# Mus musculus Ano7 Anoctamin-7 [Q14AT5]

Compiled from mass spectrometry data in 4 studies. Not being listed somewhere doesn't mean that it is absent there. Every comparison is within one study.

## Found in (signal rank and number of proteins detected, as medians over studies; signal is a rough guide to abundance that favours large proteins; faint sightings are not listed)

- gastric epithelial cells: #3100 of 4400 (1 study)
- gonadal white adipocytes: #4600 of 7600 (1 study)
- colon epithelium (Mus musculus with Citrobacter rodentium): #4200 of 6300 (1 study)

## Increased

- C. rodentium-attached vs non-attached cells, CRM12 infection at 6 dpi [EpCAM+ colonic epithelial cells sorted from distal colon of C57BL/6 mice]: 2-fold (n=3)